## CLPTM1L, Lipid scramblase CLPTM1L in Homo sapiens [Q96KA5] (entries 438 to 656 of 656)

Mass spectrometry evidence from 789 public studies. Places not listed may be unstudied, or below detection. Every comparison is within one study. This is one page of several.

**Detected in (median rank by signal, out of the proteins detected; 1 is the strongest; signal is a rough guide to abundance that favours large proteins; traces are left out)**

  KG-1a cells; rank 3700 of 6000 (1 study)
  SK-N-BE(2) cells; rank 3900 of 6600 (2 studies, 3800 to 4000)
  HCT-15 cells; rank 3600 of 5400 (1 study)
  liver metastasis; rank 4100 of 7000 (1 study)
  colorectal adenoma; rank 3800 of 6300 (2 studies, 3000 to 4700)
  iPSC-derived astrocytes (Homo sapiens with JC polyomavirus); rank 4200 of 7600 (1 study)
  pelvis; rank 3600 of 5400 (1 study)
  OCI-AML2 cells; rank 3800 of 6100 (1 study)
  induced neurons; rank 4300 of 7600 (3 studies, 2900 to 4500)
  enteroids; rank 3900 of 6300 (1 study)
  MAST109 cells; rank 4600 of 8700 (1 study)
  kidney tubular epithelial cells; rank 4800 of 9200 (1 study)
  HFFF-TERT fibroblasts (Homo sapiens with human cytomegalovirus); rank 3800 of 5800 (1 study)
  cerebral organoids; rank 4200 of 7200 (4 studies, 3600 to 4600)
  telencephalic organoids; rank 3800 of 5900 (1 study)
  induced hepatocytes; rank 3800 of 5900 (1 study)
  DKFZ-BT40 cells; rank 3800 of 5600 (1 study)
  TEX cells; rank 4100 of 6800 (1 study)
  BLM cells; rank 4400 of 7700 (1 study)
  breast; rank 4300 of 7300 (1 study)
  skin tumor; rank 4100 of 6500 (1 study)
  HFFF2 cells; rank 4200 of 6700 (1 study)
  hTERT RPE-1 cells; rank 4500 of 7800 (2 studies, 4200 to 4700)
  AsPC-1 cells; rank 4200 of 6700 (1 study)
  SK-MEL-2 cells; rank 4200 of 6600 (1 study)
  mobilized peripheral blood CD34+ cells; rank 4800 of 8300 (1 study)
  leukemic stem/progenitor cells; rank 4700 of 7800 (1 study)
  TIG-3 cells; rank 4400 of 6700 (1 study)
  LS1034 cells; rank 4800 of 7900 (1 study)
  LS180 cells; rank 5600 of 11000 (1 study)
  kidney tubulointerstitium; rank 4500 of 6800 (1 study)
  breast tumor; rank 4400 of 6700 (1 study)
  iPSC-derived retinal pigment epithelium; rank 4700 of 7600 (1 study)
  pancreatic neuroendocrine neoplasm; rank 4600 of 7000 (1 study)
  KM12SM cells; rank 4500 of 6700 (1 study)
  BJ-5ta cells; rank 4400 of 6400 (1 study)
  Flp-In 293 cells; rank 4800 of 7700 (1 study)
  KM12C cells; rank 4600 of 6800 (1 study)
  prostate cancer organoids; rank 4800 of 7100 (1 study)
  fibroblasts (Homo sapiens with Human betaherpesvirus 5); rank 4800 of 6900 (1 study)
  head and neck squamous cell carcinoma tumor; rank 5800 of 9200 (1 study)
  iPSC-derived dopaminergic neurons; rank 5800 of 8800 (1 study)

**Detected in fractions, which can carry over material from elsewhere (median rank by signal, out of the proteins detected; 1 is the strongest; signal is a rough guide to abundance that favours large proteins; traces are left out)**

  MM.1S cells, cell surface; rank 84 of 2900 (1 study)
  myeloma plasma cells, cell surface; rank 140 of 2000 (1 study)
  HEK293T cells, SEC61b-positive ER membrane vesicles; rank 160 of 1700 (1 study)
  lung adenocarcinoma cell lines, membranes; rank 200 of 2200 (1 study)
  myeloma cell lines, cell surface; rank 160 of 850 (1 study)
  HEK293T cells, REEP5-positive ER membrane vesicles; rank 330 of 3700 (1 study)
  plasma cells, cell surface; rank 350 of 3500 (1 study)
  L363 cells, cell surface; rank 330 of 3000 (1 study)
  SHEP21N cells, membranes; rank 380 of 3200 (1 study)
  AMO-1 cells, cell surface; rank 370 of 2600 (3 studies, 210 to 480)
  glioblastoma cells, mitochondria-associated membranes; rank 820 of 7500 (1 study)
  A549 cells, early endosomes (Homo sapiens with Influenza A virus); rank 830 of 7400 (1 study)
  MOLM-13 cells, mitochondria; rank 440 of 2100 (1 study)
  A549 cells, late endosomes (Homo sapiens with Influenza A virus); rank 850 of 7200 (1 study)
  HEK293 cells, mitochondria; rank 840 of 6900 (3 studies, 630 to 1300)
  HEK293 cells, polysome fractions 9-10; rank 550 of 2900 (1 study)
  K562 cells, mitochondria; rank 600 of 3100 (1 study)
  NB-EBC1 cells, plasma membrane; rank 760 of 5000 (1 study)
  NLF cells, plasma membrane; rank 750 of 4300 (1 study)
  HEK293 cells, exported nanoparticle-condensate complexes; rank 610 of 2500 (1 study)
  HEK293F cells, microsomes; rank 720 of 3500 (1 study)
  RPMI 8226 cells, cell surface; rank 660 of 2900 (2 studies, 550 to 780)
  Ewing sarcoma xenograft tumors, plasma membrane (Homo sapiens with Mus musculus); rank 530 of 1800 (1 study)
  SH-SY5Y cells, cell surface; rank 670 of 2300 (1 study)
  neuroblastoma xenograft, plasma membrane; rank 920 of 4300 (1 study)
  Kelly cells, plasma membrane; rank 840 of 3400 (1 study)
  Huh7 cells, cytoplasm; rank 1100 of 5700 (1 study)
  PNT2 cells, membranes; rank 860 of 3000 (1 study)
  NGP cells, plasma membrane; rank 1200 of 5500 (1 study)
  SK-N-AS cells, plasma membrane; rank 1100 of 4400 (1 study)
  HEK293T cells, microsomes; rank 1400 of 6400 (1 study)
  rhabdomyosarcoma cells, membranes; rank 1200 of 4500 (1 study)
  HCT116 cells, nucleus; rank 1200 of 4700 (1 study)
  PC-3 cells, membranes; rank 1200 of 4600 (1 study)
  SK-N-BE(2)-C cells, plasma membrane; rank 1300 of 4900 (1 study)
  NBL-S cells, plasma membrane; rank 1300 of 4800 (1 study)
  IMR-5 cells, plasma membrane; rank 1300 of 4500 (1 study)
  SH-SY5Y cells, plasma membrane; rank 1400 of 4600 (1 study)
  HEK293F cells, cytoplasm; rank 1600 of 5700 (1 study)
  engineered vascular tissue, soluble extract; rank 2000 of 8100 (1 study)
  engineered vascular tissue, ECM-enriched extract (guanidine); rank 2000 of 7800 (1 study)

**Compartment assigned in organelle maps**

  endoplasmic reticulum; Flp-In 293 cells, MRC-5 cells, fibroblasts, U2OS cells, liver, HEK293 cells, SGBS adipocytes, THP-1 cells, CFBE41o- cells, A549 cells

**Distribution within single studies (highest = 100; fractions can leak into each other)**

  HBMEC/ciB cells crude membranes 100, HBMEC/ciB cells plasma membrane 75, hCMEC/D3 cells crude membranes 59, hCMEC/D3 cells plasma membrane 48
  HCC1954 cells 100, HCC70 cells 38, HCC1937 cells 34, BT-549 cells 30, down to LCC2 cells 19
  HT-29 cells 100, RKO cells 69, induced pluripotent stem cells 58
  BV-173 cells cell surface 100, TOM-1 cells cell surface 94, SUP-B15 cells cell surface 87, KOPN-8 cells cell surface 83, down to REH cells cell surface 31
  HL-60 cells 100, ML-2 cells 71, OCI-AML3 cells 71, PL-21 cells 65, down to OCI-AML5 cells 24
  A3 cells 100, Jurkat cells 59, Kasumi-10 cells 54, P30-OHKUBO cells 53, down to COG-LL-402h cells 18
  A3 cells 100, COG-LL-317 cells 83, MOLT-13 cells 75, Jurkat cells 75, down to HAL-01 cells 35
  TT cells 100, SU.86.86 cells 55, KYSE-270 cells 33, COR-L24 cells 22
  fractions of trophectoderm stem cells: nanovesicles 100, extracellular vesicles 42, whole 25
  Jurkat cells 100, SK-N-AS cells 67, HEK293T cells 37, CAL-33 cells 36
  SNU-182 cells 100, PLC/PRF/5 cells 65, HLF cells 57, HepG2 cells 47, down to HLE cells 24
  SK-MEL-147 cells 100, NCI-H1975 cells 100, NCI-H2030 cells 98, Jurkat cells 90, down to BLM cells 36
  HPAC cells 100, PANC-1 cells 75, MIA PaCa-2 cells 52, SW1990 cells 35, down to Panc 10.05 cells 16
  SNU-182 cells 100, PLC/PRF/5 cells 65, HLF cells 56, HepG2 cells 47, down to PH5CH-LTm cells 18
  CaOV3 cells 100, KURAMOCHI cells 81, OVSAHO cells 72, NIH:OVCAR-3 cells 71, down to ES-2 cells 20
  fractions of neural stem cells: nucleus 100, whole 65, cytosol 44
  fractions of HEK293T cells: REEP5-positive ER membrane vesicles 100, microsomes 18, whole 6
  fractions of HEK293T cells: SEC61b-positive ER membrane vesicles 100, microsomes 11, whole 4
  fractions of MDA-MB-231 cells: motile vesicles 100, blebbisomes 58, large extracellular vesicles 56, small extracellular vesicles 2

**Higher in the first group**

  human 22Rv1 prostate cancer cells; PeS-9 (4 µM, 4 h) vs DMSO vehicle: quantified only in PeS-9 4 h (n=3)
  human ASC/TERT1 adipose-derived mesenchymal stem cells carrying an empty vector; osteogenic induction for 14 days vs growth medium (day 0), mock control cells: 2.5x (n=3)
  human bone marrow-derived mesenchymal stromal cells expanded in culture; adipogenic differentiation (14 days) vs undifferentiated: 1.9x (n=5)
  cultured human cells; FBL knockdown vs scrambled control, 96 h: 1.5x (n=3)
  human HCT116 colorectal cancer cells; BRG1 knockout after 8 months vs early time point: 1.4x (n=2)
  human HFF-1 foreskin fibroblasts; HCMV infection (72 h) vs mock, in wild-type cells: 1.7x (n=4)
  human HFF-1 foreskin fibroblasts; HCMV infection (48 h) vs mock, in ZAP knockout cells: 1.6x (n=4)
  human HFF-1 foreskin fibroblasts; HCMV infection (72 h) vs mock, in ZAP knockout cells: 1.7x (n=4)
  human HT-1080 fibrosarcoma cells; miR-940 overexpression vs control pre-miR transfection: 1.5x (n=4)
  human HT-1080 cells; PSTK knockout vs wild type: 1.8x (n=5)
  human HT-1080 cells; PSTK knockout vs wild type, both treated with BSO: 1.9x (n=5)
  proliferative early-passage human IMR90 lung fibroblasts; Inflachromene (5 days) vs untreated: 1.9x (n=3)
  H9 human embryonic stem cells differentiating into induced neurons by NGN2 induction; day 10 vs day 0 of neuronal differentiation: 1.3x (n=2)
  H9 human embryonic stem cells differentiating into induced neurons by NGN2 induction; day 12 vs day 0 of neuronal differentiation: 1.5x (n=2)
  day-12 induced neurons derived from human H9 embryonic stem cells; Torin vs untreated, in quintuple ER-phagy receptor knockout: 1.3x (n=3)
  human H9 embryonic stem cell-derived induced neurons at day 20 of differentiation; ATG12 knockout vs wild type: 1.3x (n=4)
  human iPSC-derived cardiomyocytes; day 60 vs day 5 of maturation, cTnC D65A mutant: 3.2x (n=3)
  human NGN3-inducible iPSC-derived neurons (NGN3m line) differentiated in culture; day 5 vs day 0 of doxycycline-induced NGN3 differentiation: quantified only in Day 5 (n=3)
  human Ff-I01 iPSCs differentiated into hepatocyte-like cells in 2D culture; day 7 of differentiation vs day 0 iPSCs: 1.9x (n=3)
  human Ff-I01 iPSCs differentiated into hepatocyte-like cells in 2D culture; day 9 of differentiation vs day 0 iPSCs: 1.8x (n=3)
  human Ff-I01 iPSCs differentiated into hepatocyte-like cells in 2D culture; day 11 of differentiation vs day 0 iPSCs: 2.1x (n=3)
  human Ff-I01 iPSCs differentiated into hepatocyte-like cells in 2D culture; day 13 of differentiation vs day 0 iPSCs: 2.8x (n=3); this study has 2 more such comparisons
  human K029A melanoma cells; chronic BRAF-inhibitor resistant vs parental, both DMSO-treated: 1.5x (n=3)
  human K562 chronic myeloid leukemia cells and their imatinib-resistant derivative ImR; imatinib-resistant ImR vs parental K562, both drug-free: 1.5x (n=4)
  human LNCaP cells grown in charcoal-stripped serum medium; 10 nM R1881 vs ethanol vehicle: 1.5x (n=3)
  human LUHMES cells differentiated towards neurons in culture; day 15 of differentiation vs day 0, wild type: 1.5x (n=3)
  lung tissue of non-small cell lung cancer patients; lung tumor vs normal tumor-adjacent tissue: 2x (n=25)
  membrane proteins from human lung adenocarcinoma cell lines; CL1-5 cell line vs CL1-0 cell line: 1.6x (n=3)
  human MCF7 breast cancer cells; tamoxifen-resistant (TAMR) vs parental, both serum-starved and unstimulated: 1.6x (n=3)
  human MCF7 breast cancer cells; tamoxifen-resistant (TAMR) cells with 4-hydroxytamoxifen vs parental cells in normal medium: 2x (n=3)
  human MDA-MB-231 breast cancer cells; palbociclib (7 days) vs DMSO, in serum-containing medium: 1.4x (n=2)
  human OE33 oesophageal adenocarcinoma cells; radioresistant OE33R vs parental radiosensitive OE33P: 1.5x (n=4)
  human PANC-1 pancreatic cancer cells; PRLX-93936 (500 nM, 10 h) vs DMSO: 1.6x (n=3)
  pancreatic cells differentiated in vitro from human embryonic stem cell line HUES8; day 59 duct-like organoids vs day 13 pancreatic progenitors: 1.6x (n=3)
  human PaTu-8988T pancreatic cancer cells; 5 uM brequinar (24 h) vs DMSO: 1.5x (n=3)
  human PC-3 prostate cancer cells; long-term zinc treatment vs untreated: 2x (n=3)
  human PSN1 pancreatic cancer cells; JNJ-64619178 plus indisulam (96 h) vs DMSO: 1.6x (n=8)
  human RPE1 cells arrested in G1 with palbociclib; palbociclib alone (enlarged) vs palbociclib plus Torin1 for 6 days: 1.3x (n=3)
  patient-derived SU-DIPGXIII diffuse midline glioma cells; FB23-2 (8 µM, 24 h) vs DMSO: 1.7x (n=3)
  human THP-1 cells; Semliki Forest virus infection vs mock: 1.7x (n=4)

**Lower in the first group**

  human A1847 ovarian cancer cells; dBET6-resistant vs parental: 1.5x (n=4)
  human BxPC-3 pancreatic ductal adenocarcinoma cells; RS-35d (20 µM, 24 h) vs DMSO vehicle: 5.8x (n=3)
  engineered cardiac microtissues from human embryonic stem cell-derived cardiomyocytes and fibroblasts; hESC-macrophage engraftment vs no macrophages, day 3: 1.6x (n=7)
  normal human dermal fibroblasts cultured in vitro; conversion into adipocyte-like cells vs non-converted fibroblasts: 5x (n=6)
  human neural stem cells differentiated in culture for 14 days vs human neural stem cells in culture; 14 days of differentiation (PBS) vs undifferentiated: 1.6x (n=3)
  microdissected parenchymal regions of pancreas from pancreatic ductal adenocarcinoma patients; neoplastic parenchyma vs histologically healthy acinar parenchyma: 3x (n=9)
  human HT-29 colorectal adenocarcinoma cells; 25 µM mitragynine (24 h) vs DMSO vehicle: 1.7x (n=5)
  human H9 embryonic stem cell-derived induced neurons at day 12 of differentiation; FAM134C-GFP rescue vs double knockout without rescue: 1.3x (n=3)
  human induced pluripotent stem cells 201B7 vs human dermal fibroblasts HDF1388 in culture; iPSC 201B7 vs parental dermal fibroblasts: 1.6x (n=3)
  kidney organoids differentiated from human induced pluripotent stem cells; day 34 vs day 22 of differentiation: 2.3x (n=3)
  formalin-fixed paraffin-embedded liver tissue from patients with hepatocellular carcinoma; lymphocyte-rich hepatocellular carcinoma vs adjacent normal tissue: quantified only in adjacent normal (n=13)
  human LN-229 glioblastoma cells stably expressing shRNA; HOTAIRM1 shRNA knockdown vs non-target shRNA: 2.2x (n=4)
  human MP41 uveal melanoma cells expressing Cas9 with a doxycycline-inducible CDS2 sgRNA; doxycycline-induced CDS2 knockout vs DMSO vehicle: 1.4x (n=3)
  formalin-fixed paraffin-embedded pancreas tissue from people; acinar cell carcinoma vs normal: 1.5x (n=9)
  formalin-fixed paraffin-embedded pancreas tissue from people; pancreatic ductal adenocarcinoma vs normal: 1.6x (n=9)
  human PC3 cells; compound T (48 h) vs DMSO: 2.3x (n=3)
  in vitro differentiated human SGBS adipocytes; 10 µM TBBPA vs DMSO (8 days): 2.1x (n=4)
  in vitro differentiated human SGBS adipocytes; 10 µM TCBPA vs DMSO (8 days): 1.6x (n=4)
  human SH-SY5Y neuroblastoma cells; retinoic acid (7 days) vs vehicle: quantified only in vehicle 7 d (n=3)

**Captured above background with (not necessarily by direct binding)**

  anti-HA pull-downs from human A549 cells constitutively expressing HA-tagged proteins; HA-ATL3 pull-down vs HA tag alone, mock-infected: quantified only in ATL3 mock (n=4)
  anti-HA pull-downs from human A549 cells constitutively expressing HA-tagged proteins; HA-calnexin pull-down vs HA tag alone, mock-infected: quantified only in CNX mock (n=4)
  anti-HA pull-downs from human A549 cells expressing HA-tagged viral proteins; HA-SARS-CoV-2 NSP6 pull-down vs control pull-down: 4.1x (n=4)
  anti-HA pull-downs of ER-enriched post-mitochondrial fractions from human A549 cells; calnexin-HA pull-down vs untagged-cell pull-down, mock-infected: 8.8x (n=6)
  anti-V5 pull-downs from human A549 cells expressing doxycycline-induced V5-tagged proteins; V5-FFAR2 pull-down vs V5-EGFP pull-down, both after IFNα: quantified only in FFAR2 IFN (n=3)
  streptavidin pull-downs of biotinylated proteins from fixed human cultured cells; 45S rRNA FISH+ labeling vs control: 3.5x (n=3)
  GFP pull-downs from human cultured epithelial cells; TXNDC15-GFP pull-down vs control IP: quantified only in TXNDC15-GFP IP (n=2)
  neutravidin pull-downs of clicked probe-labeled proteins from human epithelial cancer cells; x-alk-IAA probe with UV vs DMSO vehicle: 11x (n=4)
  neutravidin pull-downs of clicked probe-labeled proteins from human epithelial cancer cells; x-alk-TA probe with UV vs without UV: 5.9x (n=4)
  BioID streptavidin pull-downs of BirA*-GR from human Flp-In T-REx 293 cells vs streptavidin pull-downs of BirA* control from human Flp-In T-REx 293 cells; BirA*-GR pull-down vs BirA* alone, both with dexamethasone: 7.5x (n=2)
  anti-FLAG pull-downs from human Flp-In T-REx HEK293 cells inducibly expressing V5-FLAG-tagged GCase or empty vector; wild-type GCase pull-down vs empty vector control: 6x (n=2)
  anti-FLAG pull-downs from human Flp-In T-REx HEK293 cells inducibly expressing V5-FLAG-tagged GCase or empty vector; E326K GCase pull-down vs empty vector control: 4.2x (n=2)
  anti-FLAG pull-downs from human Flp-In T-REx HEK293 cells inducibly expressing V5-FLAG-tagged GCase or empty vector; L444P GCase pull-down vs empty vector control: 4.3x (n=2)
  Strep-Tactin pull-downs from human HEK293 Jump-In cells expressing Strep-HA tagged bait; SLC6A8 wild-type pull-down vs GFP alone: quantified only in SLC6A8 WT (n=2)
  StrepTactin pull-downs from doxycycline-induced human HEK 293 cells overexpressing a Strep-HA-tagged bait; SLC4A2 pull-down vs GFP alone: quantified only in SLC4A2 (n=2)
  probe-labelled, click-enriched proteins from human HEK293T cells overexpressing ZDHHC20; ZDHHC20(Y181G) vs wild-type ZDHHC20, both labelled with 18-Bz probe: 2.9x (n=4)
  probe-labelled, click-enriched proteins from human HEK293T cells overexpressing ZDHHC7; ZDHHC7(L57G) vs wild-type ZDHHC7, both labelled with 20-Bz probe: quantified only in L57G mutant (n=4)
  GFP-Trap pull-downs from human HEK293T cells transiently expressing split-Venus constructs; ARL6IP1-FAM134B heterodimer (V1-ARL6IP1/V2-FAM134B) pull-down vs Venus control: 4.2x (n=3)
  anti-GFP BiCAP pull-downs from human HEK293T cells co-expressing V1 and V2 constructs; FAM134B BiCAP pull-down vs control vector pull-down: 6x (n=3)
  anti-GFP BiCAP pull-downs from human HEK293T cells co-expressing V1 and V2 constructs; FAM134B BiCAP pull-down vs control vector pull-down, both with Torin 1: 8.8x (n=3)
  pull-downs of SFB-tagged proteins from human HEK293T cells; SFB-FAM134B pull-down vs SFB-empty pull-down, both with non-targeting siRNA: 4x (n=3)
  streptavidin pull-downs of biotinylated proteins from human HEK293T cells transiently expressing APEX2 fusion proteins; GPER1-APEX2 proximity labelling vs APEX2-NES control: 3.4x (n=3)
  streptavidin pull-downs of biotinylated proteins from human HEK293T cells transiently expressing APEX2 fusion proteins; GPER1-APEX2 with estradiol vs APEX2-NES control: 3.5x (n=3)
  anti-FLAG pull-downs from human HEK293T cells co-expressing PLD3 and FICD; PLD3-FLAG pull-down vs untagged PLD3 control: quantified only in PLD3-FLAG bait (n=3)
  anti-myc pull-downs from human HEK293T cells; EMC1-myc (Bpa variants) pull-down vs empty vector control: 4x (n=4)
  anti-FLAG pull-downs from mitochondria of human HEK293T cells; TOMM22-FLAG pull-down vs empty vector pull-down: 3.2x (n=4)
  streptavidin pull-downs from ER membrane fractions of human HEK293T cells treated with oleic acid; TurboID-TMEM120A vs TurboID-NES: 4.2x (n=3)
  anti-HA pull-downs from human HT29 colorectal cancer cells with doxycycline-induced transgene; POU5F1B-HA pull-down vs GFP control: 2x (n=3)
  streptavidin pull-downs from human MDA-MB-468 cells; LOX-BioID pull-down vs control pull-down: quantified only in LOX BioID (n=3)
  streptavidin pull-downs from human cells with doxycycline-induced NRAS Q61R expression after 14 days of senescence induction; 673A-Ald probe pull-down vs DMSO no-probe control: 5.4x (n=4)
  probe-labelled, click-enriched proteins from human PANC-1 cells overexpressing ZDHHC20; ZDHHC20(Y181G) vs wild-type ZDHHC20, both labelled with 18-Bz probe: quantified only in Y181G mutant (n=4)
  streptavidin-enriched proteins from human SJSA-1 cells photo-crosslinked with clickable probes; probe 1 vs Navtemadlin alone without probe: quantified only in Probe 1 (n=4)
  streptavidin-enriched proteins from human SJSA-1 cells photo-crosslinked with clickable probes; probe 2 vs Navtemadlin alone without probe: quantified only in Probe 2 (n=4)
  biotin-azide Neutravidin pull-downs of photo-crosslinked probe-labelled proteins from human SJSA-1 cells; OB-b3 probe (1 µM) vs null probe (20 µM): quantified only in OB-b3 probe (n=4)
  biotin-azide Neutravidin pull-downs of photo-crosslinked probe-labelled proteins from human SJSA-1 cells; OP-1 probe (10 µM) vs null probe (20 µM): quantified only in OP-1 probe (n=4)
  biotin-azide Neutravidin pull-downs of photo-crosslinked probe-labelled proteins from human SJSA-1 cells; PP-2 probe (5 µM) vs null probe (20 µM): quantified only in PP-2 probe (n=4)
  streptavidin-type (NeutrAvidin) enrichment of probe-labelled proteins from human SJSA-1 cells; OB-b3 probe vs parent compound OB-b alone: quantified only in probe (n=4)
  biotin-neutravidin enrichments of photo-crosslinked, clicked proteins from human SJSA-1 osteosarcoma cells; probe PP-2 vs parent compound without probe: quantified only in probe (n=4)
  anti-GFP pull-downs from human U2OS cells; GFP-FAM134B pull-down vs GFP alone: 2.3x (n=3)
  anti-Cav-1 pull-downs from human XG-21 myeloma cells vs anti-IgG isotype control pull-downs from human XG-21 myeloma cells; Cav-1 pull-down vs IgG isotype control pull-down: quantified only in Cav-1 IP (n=5)

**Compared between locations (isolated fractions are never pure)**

  extracellular vesicles isolated by density gradient from postmortem brain tissue of individuals with Alzheimer's disease; density fraction 4 (endo-lysosomal-enriched EVs) vs fraction 1 (plasma membrane-enriched EVs): 2.8x higher (n=8)
  extracellular vesicles isolated by density gradient from postmortem brain tissue of individuals with Alzheimer's disease; density fraction 7 (mitochondria-enriched EVs) vs fraction 4 (endo-lysosomal-enriched EVs): 2.5x higher (n=8)
  Homo sapiens CD4+ T cells; membrane/organelle fraction vs cytosol, resting cells: 5.5x higher (n=3)
  cortical brain tissue of healthy adult humans; isolated cerebral vessels vs bulk cortical tissue: 2.3x higher (n=4)
  Homo sapiens; fibroblasts vs embryonic stem cells: 2x higher (n=3)
  Homo sapiens; foreskin fibroblasts vs HS980 embryonic stem cells: 1.5x higher (n=3)
  Homo sapiens foreskin fibroblasts; nuclear vs cytoplasmic fraction, mock-infected: 1.8x lower (n=3)
  Homo sapiens plasma membrane; HBMEC/ciB vs hCMEC/D3 plasma membrane: 1.6x higher (n=3)
  Homo sapiens HEK293F cells; nuclear fraction vs cytoplasmic fraction: 2.3x lower (n=4)
  human HEK293T cells expressing cleavable epitope-tagged REEP5; microsomes vs cell lysate: 2.5x higher (n=3)
  human HEK293T cells expressing cleavable epitope-tagged SEC61b; microsomes vs cell lysate: 2.3x higher (n=3)
  Homo sapiens; HT-29 cells vs iPSCs: 1.7x higher (n=3)
  Homo sapiens; liver sinusoidal endothelial cells vs hepatocytes: 4.8x lower (n=3)
  extracellular vesicles from human MDA-MB-231 breast cancer cells; MoVes vs small EVs: 58x higher (n=3)
  human neural stem cells; nucleus vs cytosol: 2.3x higher (n=4)
  Homo sapiens; hSYN1::dTomato+ neurons vs SOX2::EGFP+ progenitors at day 40: 1.8x higher (n=3)

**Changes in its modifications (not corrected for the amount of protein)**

  K530 ubiquitination (GlyGly-Lys) (Q96KA5): human A549-ACE2 cells; SARS-CoV-2 infection (24 h) vs mock: 2x higher (n=4)